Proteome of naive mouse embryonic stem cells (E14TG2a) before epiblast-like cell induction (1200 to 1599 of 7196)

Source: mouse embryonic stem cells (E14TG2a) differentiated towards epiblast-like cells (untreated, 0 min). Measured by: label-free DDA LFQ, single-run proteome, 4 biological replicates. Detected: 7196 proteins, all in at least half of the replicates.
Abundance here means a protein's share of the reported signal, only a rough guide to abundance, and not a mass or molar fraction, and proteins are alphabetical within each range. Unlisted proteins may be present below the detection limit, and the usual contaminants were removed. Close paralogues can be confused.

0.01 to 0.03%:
- Aatf, Protein AATF [Q9JKX4]
- Acaa1a/Acaa1b, 3-ketoacyl-CoA thiolase A, peroxisomal [Q921H8]
- Acot7, Cytosolic acyl coenzyme A thioester hydrolase [Q91V12]
- Acp1, Low molecular weight phosphotyrosine protein phosphatase [Q9D358]
- Actr1b, Beta-centractin [Q8R5C5]
- Adi1, Acireductone dioxygenase [Q99JT9]
- Adnp, Activity-dependent neuroprotector homeobox protein [Q9Z103]
- Adprh, ADP-ribosylhydrolase ARH1 [P54923]
- Afdn, Afadin [Q9QZQ1]
- Ak1, Adenylate kinase isoenzyme 1 [Q9R0Y5]
- Akap8, A-kinase anchor protein 8 [Q9DBR0]
- Aldh16a1, Aldehyde dehydrogenase family 16 member A1 [Q571I9]
- Aldh4a1, Delta-1-pyrroline-5-carboxylate dehydrogenase, mitochondrial [Q8CHT0]
- Aldh7a1, Alpha-aminoadipic semialdehyde dehydrogenase [Q9DBF1]
- Aldh9a1, 4-trimethylaminobutyraldehyde dehydrogenase [Q9JLJ2]
- Anxa4, Annexin A4 [P97429]
- Ap1g1, AP-1 complex subunit gamma-1 [P22892]
- Ap2a2, AP-2 complex subunit alpha-2 [P17427]
- Arpc3, Actin-related protein 2/3 complex subunit 3 [Q9JM76]
- Aspscr1, Tether containing UBX domain for GLUT4 [Q8VBT9]
- Atl3, Atlastin-3 [Q91YH5]
- Atp5f1e, ATP synthase F(1) complex subunit epsilon, mitochondrial [P56382]
- Atp5me, ATP synthase F(0) complex subunit e, mitochondrial [Q06185]
- Atp5mf, ATP synthase F(0) complex subunit f, mitochondrial [P56135]
- Atp6v1g1, V-type proton ATPase subunit G 1 [Q9CR51]
- Atp6v1h, V-type proton ATPase subunit H [Q8BVE3]
- Bag3, BAG family molecular chaperone regulator 3 [Q9JLV1]
- Bax, Apoptosis regulator BAX [Q07813]
- Bcas2, Pre-mRNA-splicing factor SPF27 [Q9D287]
- Bckdha, 2-oxoisovalerate dehydrogenase subunit alpha, mitochondrial [P50136]
- Bola2, BolA-like protein 2 [Q8BGS2]
- Bpnt1, 3'(2'),5'-bisphosphate nucleotidase 1 [Q9Z0S1]
- Btaf1, B-TFIID TATA-box binding protein associated factor 1 [E9QAE3]
- Bysl, Bystin [O54825]
- Ca2, Carbonic anhydrase 2 [P00920]
- Cab39, Calcium-binding protein 39 [Q06138]
- Carm1, Histone-arginine methyltransferase CARM1 [Q9WVG6]
- Casp3, Caspase-3 [P70677]
- Ccnb1, G2/mitotic-specific cyclin-B1 [P24860]
- Cd9, CD9 antigen [P40240]
- Cdc45, Cell division control protein 45 homolog [Q9Z1X9]
- Cdh1, Cadherin-1 [P09803]
- Cdk12, Cyclin-dependent kinase 12 [Q14AX6]
- Cenpv, Centromere protein V [Q9CXS4]
- Cep55, Centrosomal protein of 55 kDa [Q8BT07]
- Cfdp1, Craniofacial development protein 1 [O88271]
- Cggbp1, CGG triplet repeat-binding protein 1 [Q8BHG9]
- Chmp4b, Charged multivesicular body protein 4b [Q9D8B3]
- Cip2a, Protein CIP2A [Q8BWY9]
- Ckap2, Cytoskeleton-associated protein 2 [Q3V1H1]
- Clic4, Chloride intracellular channel protein 4 [Q9QYB1]
- Clpp, ATP-dependent Clp protease proteolytic subunit, mitochondrial [O88696]
- Cmpk1, UMP-CMP kinase [Q9DBP5]
- Cmtr1, Cap-specific mRNA (nucleoside-2'-O-)-methyltransferase 1 [Q9DBC3]
- Cnot9, CCR4-NOT transcription complex subunit 9 [Q9JKY0]
- Cnpy2, Protein canopy homolog 2 [Q9QXT0]
- Cobl, Protein cordon-bleu [Q5NBX1]
- Cog1, Conserved oligomeric Golgi complex subunit 1 [Q9Z160]
- Colgalt1, Procollagen galactosyltransferase 1 [Q8K297]
- Copg2, Coatomer subunit gamma-2 [Q9QXK3]
- Cops6, COP9 signalosome complex subunit 6 [O88545]
- Cox5a, Cytochrome c oxidase subunit 5A, mitochondrial [P12787]
- Cpne1, Copine-1 [Q8C166]
- Cpne3, Copine-3 [Q8BT60]
- Cpsf1, Cleavage and polyadenylation specificity factor subunit 1 [Q9EPU4]
- Cpsf2, Cleavage and polyadenylation specificity factor subunit 2 [O35218]
- Cpsf3, Cleavage and polyadenylation specificity factor subunit 3 [Q9QXK7]
- Cpt1a, Carnitine O-palmitoyltransferase 1, liver isoform [P97742]
- Crnkl1, Crooked neck-like protein 1 [P63154]
- Crocc, Rootletin [Q8CJ40]
- Cryz, Quinone oxidoreductase [P47199]
- Csrp1, Cysteine and glycine-rich protein 1 [P97315]
- Cstf1, Cleavage stimulation factor subunit 1 [Q99LC2]
- Cstf2, Cleavage stimulation factor subunit 2 [Q8BIQ5]
- Cstf2t, Cleavage stimulation factor subunit 2 tau variant [Q8C7E9]
- Ctcf, Transcriptional repressor CTCF [Q61164]
- Ctnnbl1, Beta-catenin-like protein 1 [Q9CWL8]
- Ctsb, Cathepsin B [P10605]
- Cwc22, Pre-mRNA-splicing factor CWC22 homolog [Q8C5N3]
- Cycs, Cytochrome c, somatic [P62897]
- Dazl, Deleted in azoospermia-like [Q64368]
- Dbi, Acyl-CoA-binding protein [P31786]
- Dbt, Lipoamide acyltransferase component of branched-chain alpha-keto acid dehydrogenase complex, mitochondrial [P53395]
- Dcaf13, DDB1- and CUL4-associated factor 13 [Q6PAC3]
- Dctn1, Dynactin subunit 1 [O08788]
- Ddah2, Putative hydrolase DDAH2 [Q99LD8]
- Ddx10, Probable ATP-dependent RNA helicase DDX10 [Q80Y44]
- Ddx24, ATP-dependent RNA helicase DDX24 [Q9ESV0]
- Ddx3y, ATP-dependent RNA helicase DDX3Y [Q62095]
- Ddx47, Probable ATP-dependent RNA helicase DDX47 [Q9CWX9]
- Ddx56, Probable ATP-dependent RNA helicase DDX56 [Q9D0R4]
- Dhrs1, Dehydrogenase/reductase SDR family member 1 [Q99L04]
- Dido1, Death-inducer obliterator 1 [Q8C9B9]
- Dlg1, Disks large homolog 1 [Q811D0]
- Dnajb11, DnaJ homolog subfamily B member 11 [Q99KV1]
- Dnajc11, DnaJ homolog subfamily C member 11 [Q5U458]
- Dnajc9, DnaJ homolog subfamily C member 9 [Q91WN1]
- Dnttip2, Deoxynucleotidyltransferase terminal-interacting protein 2 [Q8R2M2]
- Dpy30, Protein dpy-30 homolog [Q99LT0]
- Drg2, Developmentally-regulated GTP-binding protein 2 [Q9QXB9]
- Dync1i2, Cytoplasmic dynein 1 intermediate chain 2 [O88487]
- Ech1, Delta(3,5)-Delta(2,4)-dienoyl-CoA isomerase, mitochondrial [O35459]
- Eci1, Enoyl-CoA delta isomerase 1, mitochondrial [P42125]
- Eef1e1, Eukaryotic translation elongation factor 1 epsilon-1 [Q9D1M4]
- Eif2b3, Translation initiation factor eIF2B subunit gamma [B1AUN2]
- Eif2b4, Translation initiation factor eIF2B subunit delta [Q61749]
- Eif2b5, Translation initiation factor eIF2B subunit epsilon [Q8CHW4]
- Emg1, Ribosomal RNA small subunit methyltransferase NEP1 [O35130]
- Erlin2, Erlin-2 [Q8BFZ9]
- Erp44, Endoplasmic reticulum resident protein 44 [Q9D1Q6]
- Esd, S-formylglutathione hydrolase [Q9R0P3]
- Esf1, ESF1 homolog [Q3V1V3]
- Ewsr1, RNA-binding protein EWS [Q61545]
- Ezh2, Histone-lysine N-methyltransferase EZH2 [Q61188]
- FAM120A, Constitutive coactivator of PPAR-gamma-like protein 1 [Q6A0A9]
- Fam98b, Protein FAM98B [Q80VD1]
- Fanci, Fanconi anemia group I protein homolog [Q8K368]
- Fblim1, Filamin-binding LIM protein 1 [Q71FD7]
- Fbxo22, F-box only protein 22 [Q78JE5]
- Fkbp9, Peptidyl-prolyl cis-trans isomerase FKBP9 [Q9Z247]
- Fth1, Ferritin heavy chain [P09528]
- Gabpa, GA-binding protein alpha chain [Q00422]
- Garre1, Granule associated Rac and RHOG effector 1 [Q8C5X1]
- Gatad2a, Transcriptional repressor p66 alpha [Q8CHY6]
- Gclm, Glutamate--cysteine ligase regulatory subunit [O09172]
- Gdi1, Rab GDP dissociation inhibitor alpha [P50396]
- Gfpt2, Glutamine--fructose-6-phosphate aminotransferase [isomerizing] 2 [Q9Z2Z9]
- Gga2, ADP-ribosylation factor-binding protein GGA2 [Q6P5E6]
- Gigyf2, GRB10-interacting GYF protein 2 [Q6Y7W8]
- Gna13, Guanine nucleotide-binding protein subunit alpha-13 [P27601]
- Gnpnat1, Glucosamine 6-phosphate N-acetyltransferase [Q9JK38]
- Golgb1, Golgin B1 [E9PVZ8]
- Grb2, Growth factor receptor-bound protein 2 [Q60631]
- Grsf1, G-rich sequence factor 1 [Q8C5Q4]
- Gstm1, Glutathione S-transferase Mu 1 [P10649]
- Gtf2e2, General transcription factor IIE subunit 2 [Q9D902]
- Gtf2f2, General transcription factor IIF subunit 2 [Q8R0A0]
- Hdgfl2, Hepatoma-derived growth factor-related protein 2 [Q3UMU9]
- Hmbs, Porphobilinogen deaminase [P22907]
- Hmga1, High mobility group protein HMG-I/HMG-Y [P17095]
- Igf2bp2, Insulin-like growth factor 2 mRNA-binding protein 2 [Q5SF07]
- Igf2r, Cation-independent mannose-6-phosphate receptor [Q07113]
- Ik, Protein Red [Q9Z1M8]
- Impa2, Inositol monophosphatase 2 [Q91UZ5]
- Ints1, Integrator complex subunit 1 [Q6P4S8]
- Ints4, Integrator complex subunit 4 [Q8CIM8]
- Ints7, Integrator complex subunit 7 [Q7TQK1]
- Ipo11, Importin-11 [Q8K2V6]
- Itga6, Integrin alpha-6 [Q61739]
- Itgb1, Integrin beta-1 [P09055]
- Jade1, Protein Jade-1 [Q6ZPI0]
- Jpt2, Jupiter microtubule associated homolog 2 [Q6PGH2]
- Jup, Junction plakoglobin [Q02257]
- Kdm5b, Lysine-specific demethylase 5B [Q80Y84]
- Kif13b, Kinesin-like protein [E9Q4K7]
- Kif15, Kinesin-like protein KIF15 [Q6P9L6]
- Kif2c, Kinesin-like protein KIF2C [Q922S8]
- Kif4, Chromosome-associated kinesin KIF4 [P33174]
- Kit, Mast/stem cell growth factor receptor Kit [P05532]
- Kpna6, Importin subunit alpha-7 [O35345]
- Lamb2, Laminin subunit beta-2 [Q61292]
- Lamc1, Laminin subunit gamma-1 [F8VQJ3]
- Las1l, Ribosomal biogenesis protein LAS1L [A2BE28]
- Lgals1, Galectin-1 [P16045]
- Llgl2, LLGL scribble cell polarity complex component 2 [Q3TJ91]
- Lman2, Vesicular integral-membrane protein VIP36 [Q9DBH5]
- LRWD1, Leucine-rich repeat and WD repeat-containing protein 1 [Q8BUI3]
- Lsm2, U6 snRNA-associated Sm-like protein LSm2 [O35900]
- Lsm4, U6 snRNA-associated Sm-like protein LSm4 [Q9QXA5]
- Lypla1, Acyl-protein thioesterase 1 [P97823]
- Mad2l1, Mitotic spindle assembly checkpoint protein MAD2A [Q9Z1B5]
- Mak16, Protein MAK16 homolog [Q8BGS0]
- Map1b, Microtubule-associated protein 1B [P14873]
- Map1s, Microtubule-associated protein 1S [Q8C052]
- Mbd3, Methyl-CpG-binding domain protein 3 [Q9Z2D8]
- Mcmbp, Mini-chromosome maintenance complex-binding protein [Q8R3C0]
- Me1, NADP-dependent malic enzyme [P06801]
- Me2, NAD-dependent malic enzyme, mitochondrial [Q99KE1]
- Mesd, LRP chaperone MESD [Q9ERE7]
- Metap1, Methionine aminopeptidase 1 [Q8BP48]
- Mix23, Protein MIX23 [Q8R3Q6]
- Mms19, MMS19 nucleotide excision repair protein homolog [Q9D071]
- Mmut, Methylmalonyl-CoA mutase, mitochondrial [P16332]
- Mocs3, Adenylyltransferase and sulfurtransferase MOCS3 [A2BDX3]
- Morf4l1, Mortality factor 4-like protein 1 [P60762]
- Mphosph10, U3 small nucleolar ribonucleoprotein protein MPP10 [Q810V0]
- Mrps9, Small ribosomal subunit protein uS9m [Q9D7N3]
- Mtdh, Protein LYRIC [Q80WJ7]
- Mtf2, Metal-response element-binding transcription factor 2 [Q02395]
- Myg1, MYG1 exonuclease [Q9JK81]
- Nae1, NEDD8-activating enzyme E1 regulatory subunit [Q8VBW6]
- Nans, N-acetylneuraminate-9-phosphate synthase [Q99J77]
- Nap1l4, Nucleosome assembly protein 1-like 4 [Q78ZA7]
- Ncbp1, Nuclear cap-binding protein subunit 1 [Q3UYV9]
- Ndufa6, NADH dehydrogenase [ubiquinone] 1 alpha subcomplex subunit 6 [Q9CQZ5]
- Ndufs2, NADH dehydrogenase [ubiquinone] iron-sulfur protein 2, mitochondrial [Q91WD5]
- Ndufs6, NADH dehydrogenase [ubiquinone] iron-sulfur protein 6, mitochondrial [P52503]
- Ndufv2, NADH dehydrogenase [ubiquinone] flavoprotein 2, mitochondrial [Q9D6J6]
- Nherf1, Na(+)/H(+) exchange regulatory cofactor NHE-RF1 [P70441]
- Nhp2, H/ACA ribonucleoprotein complex subunit 2 [Q9CRB2]
- Nle1, Notchless protein homolog 1 [Q8VEJ4]
- Nln, Neurolysin, mitochondrial [Q91YP2]
- Nob1, RNA-binding protein NOB1 [Q8BW10]
- Noc3l, Nucleolar complex protein 3 homolog [Q8VI84]
- Nol10, Nucleolar protein 10 [Q5RJG1]
- Nol11, Nucleolar protein 11 [Q8BJW5]
- Nol8, Nucleolar protein 8 [Q3UHX0]
- Nol9, Polynucleotide 5'-hydroxyl-kinase NOL9 [Q3TZX8]
- Nop16, Nucleolar protein 16 [Q9CPT5]
- Nova2, RNA-binding protein Nova-2 [A0A1W2P872]
- Nsa2, Ribosome biogenesis protein NSA2 homolog [Q9CR47]
- Nsdhl, Sterol-4-alpha-carboxylate 3-dehydrogenase, decarboxylating [Q9R1J0]
- Nucb1, Nucleobindin-1 [Q02819]
- Nudcd2, NudC domain-containing protein 2 [Q9CQ48]
- Nudt5, ADP-sugar pyrophosphatase [Q9JKX6]
- Nufip2, FMR1-interacting protein NUFIP2 [Q5F2E7]
- Nup153, Nuclear pore complex protein Nup153 [E9Q3G8]
- Nup188, Nucleoporin NUP188 [Q6ZQH8]
- Nup210, Nuclear pore membrane glycoprotein 210 [Q9QY81]
- Opa1, Dynamin-like GTPase OPA1, mitochondrial [P58281]
- Orc1, Origin recognition complex subunit 1 [Q9Z1N2]
- Orc3, Origin recognition complex subunit 3 [Q9JK30]
- Oxct1, Succinyl-CoA:3-ketoacid coenzyme A transferase 1, mitochondrial [Q9D0K2]
- Oxsr1, Serine/threonine-protein kinase OSR1 [Q6P9R2]
- Pacsin2, Protein kinase C and casein kinase substrate in neurons protein 2 [Q9WVE8]
- Pafah1b1, Platelet-activating factor acetylhydrolase IB subunit beta [P63005]
- Pafah1b3, Platelet-activating factor acetylhydrolase IB subunit alpha1 [Q61205]
- Pak1ip1, p21-activated protein kinase-interacting protein 1 [Q9DCE5]
- Pals2, Protein PALS2 [Q9JLB0]
- Pck2, Phosphoenolpyruvate carboxykinase [GTP], mitochondrial [Q8BH04]
- Pcnp, PEST proteolytic signal-containing nuclear protein [Q6P8I4]
- Pcnt, Pericentrin [P48725]
- Pdcd5, Programmed cell death protein 5 [P56812]
- Pdxdc1, Pyridoxal-dependent decarboxylase domain-containing protein 1 [Q99K01]
- Pdxk, Pyridoxal kinase [Q8K183]
- Pepd, Xaa-Pro dipeptidase [Q11136]
- Pfdn1, Prefoldin subunit 1 [Q9CWM4]
- Pgls, 6-phosphogluconolactonase [Q9CQ60]
- Pgm1, Phosphoglucomutase-1 [Q9D0F9]
- Pgm3, Phosphoacetylglucosamine mutase [Q9CYR6]
- Phf3, PHD finger protein 3 [B2RQG2]
- Phf5a, PHD finger-like domain-containing protein 5A [P83870]
- Picalm, Phosphatidylinositol-binding clathrin assembly protein [Q7M6Y3]
- Pin1, Peptidyl-prolyl cis-trans isomerase NIMA-interacting 1 [Q9QUR7]
- Pitpnb, Phosphatidylinositol transfer protein beta isoform [P53811]
- Plcb3, 1-phosphatidylinositol 4,5-bisphosphate phosphodiesterase beta-3 [P51432]
- Plekha7, Pleckstrin homology domain-containing family A member 7 [Q3UIL6]
- Pmpcb, Mitochondrial-processing peptidase subunit beta [Q9CXT8]
- Poldip3, Polymerase delta-interacting protein 3 [Q8BG81]
- Pole, DNA polymerase epsilon catalytic subunit A [Q9WVF7]
- Polr2e, DNA-directed RNA polymerases I, II, and III subunit RPABC1 [Q80UW8]
- Polr2h, DNA-directed RNA polymerases I, II, and III subunit RPABC3 [Q923G2]
- Por, NADPH--cytochrome P450 reductase [P37040]
- Pou5f1, POU domain, class 5, transcription factor 1 [P20263]
- Ppa2, Inorganic pyrophosphatase 2, mitochondrial [Q91VM9]
- Ppan, Suppressor of SWI4 1 homolog [Q91YU8]
- Ppp1cb, Serine/threonine-protein phosphatase PP1-beta catalytic subunit [P62141]
- Ppp1r12a, Protein phosphatase 1 regulatory subunit 12A [Q9DBR7]
- Ppp2r1b, Serine/threonine-protein phosphatase 2A 65 kDa regulatory subunit A beta isoform [Q7TNP2]
- Ppp4r2, Serine/threonine-protein phosphatase 4 regulatory subunit 2 [Q0VGB7]
- Prim1, DNA primase small subunit [P20664]
- Prpsap2, Phosphoribosyl pyrophosphate synthase-associated protein 2 [Q8R574]
- Prune1, Exopolyphosphatase PRUNE1 [Q8BIW1]
- Psme2, Proteasome activator complex subunit 2 [P97372]
- Psph, Phosphoserine phosphatase [Q99LS3]
- Ptcd3, Small ribosomal subunit protein mS39 [Q14C51]
- Ptk7, Inactive tyrosine-protein kinase 7 [Q8BKG3]
- Ptpn23, Tyrosine-protein phosphatase non-receptor type 23 [Q6PB44]
- Pum1, Pumilio homolog 1 [Q80U78]
- Pus7, Pseudouridylate synthase 7 homolog [Q91VU7]
- Pwp1, Periodic tryptophan protein 1 homolog [Q99LL5]
- Pwp2, Periodic tryptophan protein 2 homolog [Q8BU03]
- Qki, KH domain-containing RNA-binding protein QKI [Q9QYS9]
- Rab14, Ras-related protein Rab-14 [Q91V41]
- Rab18, Ras-related protein Rab-18 [P35293]
- Rab2a, Ras-related protein Rab-2A [P53994]
- Rab5a, Ras-related protein Rab-5A [Q9CQD1]
- Rac1/Rac3, Ras-related C3 botulinum toxin substrate 1 [P63001]
- Rad21, Double-strand-break repair protein rad21 homolog [Q61550]
- Rad50, DNA repair protein RAD50 [P70388]
- Ranbp3, Ran-binding protein 3 [Q9CT10]
- Rap1b, Ras-related protein Rap-1b [Q99JI6]
- Raver1, Ribonucleoprotein PTB-binding 1 [Q9CW46]
- Rbm10, RNA-binding protein 10 [Q99KG3]
- Rbm12, RNA-binding protein 12 [Q8R4X3]
- Rbm17, Splicing factor 45 [Q8JZX4]
- Rbm27, RNA-binding protein 27 [Q5SFM8]
- Rbm8a, RNA-binding protein 8A [Q9CWZ3]
- Rfc1, Replication factor C subunit 1 [Q5U4B1]
- Rnaseh2b, Ribonuclease H2 subunit B [Q80ZV0]
- Rnps1, RNA-binding protein with serine-rich domain 1 [Q99M28]
- Rpa2, Replication protein A 32 kDa subunit [Q62193]
- Rpap1, RNA polymerase II-associated protein 1 [Q80TE0]
- Rpf2, Ribosome production factor 2 homolog [Q9JJ80]
- Rpl7l1, Large ribosomal subunit protein uL30-like 1 [Q9D8M4]
- Rpp30, Ribonuclease P protein subunit p30 [O88796]
- Rprd1b, Regulation of nuclear pre-mRNA domain-containing protein 1B [Q9CSU0]
- Rps27, Small ribosomal subunit protein eS27 [Q6ZWU9]
- Rps27l, Small ribosomal subunit protein eS27-like [Q6ZWY3]
- Rps4l, 40S ribosomal protein S4 [Q3V1Z5]
- Rrm2, Ribonucleoside-diphosphate reductase subunit M2 [P11157]
- Rrp1, Ribosomal RNA processing protein 1 homolog A [P56183]
- Rrp1b, Ribosomal RNA processing protein 1 homolog B [Q91YK2]
- Rrp9, U3 small nucleolar RNA-interacting protein 2 [Q91WM3]
- Samm50, Sorting and assembly machinery component 50 homolog [Q8BGH2]
- Sbds, Ribosome maturation protein SBDS [P70122]
- Sbno1, Protein strawberry notch homolog 1 [Q689Z5]
- Scfd1, Sec1 family domain-containing protein 1 [Q8BRF7]
- Scpep1, Retinoid-inducible serine carboxypeptidase [Q920A5]
- Sec23a, Protein transport protein Sec23A [Q01405]
- Sec23b, Protein transport protein Sec23B [Q9D662]
- Sec24c, SEC24 homolog C, COPII coat complex component [G3X972]
- Seh1l, Nucleoporin SEH1 [Q8R2U0]
- Sf3b5, Splicing factor 3B subunit 5 [Q923D4]
- Sh3bp1, SH3 domain-binding protein 1 [P55194]
- Slc39a10, Zinc transporter ZIP10 [Q6P5F6]
- Smarcad1, SWI/SNF-related matrix-associated actin-dependent regulator of chromatin subfamily A containing DEAD/H box 1 [Q04692]
- Smpd4, Sphingomyelin phosphodiesterase 4 [Q6ZPR5]
- Sms, Spermine synthase [P97355]
- Snrpb2, U2 small nuclear ribonucleoprotein B'' [Q9CQI7]
- Snrpe, Small nuclear ribonucleoprotein E [P62305]
- Snrpf, Small nuclear ribonucleoprotein F [P62307]
- Snrpg, Small nuclear ribonucleoprotein G [P62309]
- Snw1, SNW domain-containing protein 1 [Q9CSN1]
- Snx3, Sorting nexin-3 [O70492]
- Srcap, Snf2-related CREBBP activator protein [A0A087WNL7]
- Srp54, Signal recognition particle subunit SRP54 [P14576]
- Srprb, Signal recognition particle receptor subunit beta [P47758]
- Srsf5, Serine/arginine-rich splicing factor 5 [O35326]
- Ssbp1, Single-stranded DNA-binding protein, mitochondrial [Q9CYR0]
- Stag1, Cohesin subunit SA [F8WHU7]
- Stat3, Signal transducer and activator of transcription 3 [P42227]
- Stmn2, Stathmin-2 [P55821]
- Stt3a, Dolichyl-diphosphooligosaccharide--protein glycosyltransferase subunit STT3A [P46978]
- Stub1, E3 ubiquitin-protein ligase CHIP [Q9WUD1]
- Sumo1, Small ubiquitin-related modifier 1 [P63166]
- Surf6, Surfeit locus protein 6 [P70279]
- Swap70, Switch-associated protein 70 [Q6A028]
- Taf7, Transcription initiation factor TFIID subunit 7 [Q9R1C0]
- Tasor, Protein TASOR [Q69ZR9]
- Tbc1d13, TBC1 domain family member 13 [Q8R3D1]
- Tbca, Tubulin-specific chaperone A [P48428]
- Tbcb, Tubulin-folding cofactor B [Q9D1E6]
- Tbcd, Tubulin-specific chaperone D [Q8BYA0]
- Tbrg4, FAST kinase domain-containing protein 4 [Q91YM4]
- Tfcp2l1, Transcription factor CP2-like protein 1 [Q3UNW5]
- Thoc1, THO complex subunit 1 [Q8R3N6]
- Thumpd3, tRNA (guanine(6)-N(2))-methyltransferase THUMP3 [P97770]
- Tigar, Fructose-2,6-bisphosphatase TIGAR [Q8BZA9]
- Timeless, Protein timeless homolog [Q9R1X4]
- Timm44, Mitochondrial import inner membrane translocase subunit TIM44 [O35857]
- Timm50, Mitochondrial import inner membrane translocase subunit TIM50 [Q9D880]
- Tjp1, Tight junction protein 1 [P39447]
- Tns3, Tensin-3 [Q5SSZ5]
- Top2b, DNA topoisomerase 2-beta [Q64511]
- Tpd52l2, Tumor protein D54 [Q9CYZ2]
- Tpm4, Tropomyosin alpha-4 chain [Q6IRU2]
- Tpx2, Targeting protein for Xklp2 [A2APB8]
- Trip13, Pachytene checkpoint protein 2 homolog [Q3UA06]
- Trmt1, tRNA (guanine(26)-N(2))-dimethyltransferase [Q3TX08]
- Trrap, Transformation/transcription domain-associated protein [E9QLK7]
- Tsn, Translin [Q62348]
- Txlna, Alpha-taxilin [Q6PAM1]
- Txndc17, Thioredoxin domain-containing protein 17 [Q9CQM5]
- Tyms, Thymidylate synthase [P07607]
- Uba3, NEDD8-activating enzyme E1 catalytic subunit [Q8C878]
- Ube2m, NEDD8-conjugating enzyme Ubc12 [P61082]
- Ube2o, (E3-independent) E2 ubiquitin-conjugating enzyme UBE2O [Q6ZPJ3]
- Ubfd1, Ubiquitin domain-containing protein UBFD1 [Q78JW9]
- Ubqln1, Ubiquilin-1 [Q8R317]
- Ubr5, E3 ubiquitin-protein ligase UBR5 [Q80TP3]
- Ubr7, Putative E3 ubiquitin-protein ligase UBR7 [Q8BU04]
- Uchl1, Ubiquitin carboxyl-terminal hydrolase isozyme L1 [Q9R0P9]
- Uqcrq, Cytochrome b-c1 complex subunit 8 [Q9CQ69]
- Urb2, URB2 ribosome biogenesis 2 homolog (S. cerevisiae) [E9Q7L1]
- Urod, Uroporphyrinogen decarboxylase [P70697]
- Usp39, Ubiquitin carboxyl-terminal hydrolase 39 [Q3TIX9]
- Usp4, Ubiquitin carboxyl-terminal hydrolase 4 [P35123]
- Utp18, U3 small nucleolar RNA-associated protein 18 homolog [Q5SSI6]
- Utp4, U3 small nucleolar RNA-associated protein 4 homolog [Q8R2N2]
- Utp6, U3 small nucleolar RNA-associated protein 6 homolog [Q8VCY6]
- Vps26a, Vacuolar protein sorting-associated protein 26A [P40336]
- Vps29, Vacuolar protein sorting-associated protein 29 [Q9QZ88]
- Vps4b, Vacuolar protein sorting-associated protein 4B [P46467]
- Wbp11, WW domain-binding protein 11 [Q923D5]
- Wdhd1, WD repeat and HMG-box DNA-binding protein 1 [P59328]
- Wdr46, WD repeat-containing protein 46 [Q9Z0H1]
- Wdr76, WD repeat-containing protein 76 [A6PWY4]
- Wdr77, Methylosome protein WDR77 [Q99J09]
- Wdtc1, WD and tetratricopeptide repeats protein 1 [Q80ZK9]
- Xab2, Pre-mRNA-splicing factor SYF1 [Q9DCD2]
- Xpo7, Exportin-7 [Q9EPK7]
- Xpot, Exportin-T [Q9CRT8]
- Ybx3, Y-box-binding protein 3 [Q9JKB3]
- Yes1, Tyrosine-protein kinase Yes [Q04736]
- Yme1l1, ATP-dependent zinc metalloprotease YME1L1 [O88967]
- Zcchc8, Zinc finger CCHC domain-containing protein 8 [Q9CYA6]
- Zfy1/Zfy2, Zinc finger Y-chromosomal protein 1 [P10925]
- Zpr1, Zinc finger protein ZPR1 [Q62384]
- Zw10, Centromere/kinetochore protein zw10 homolog [O54692]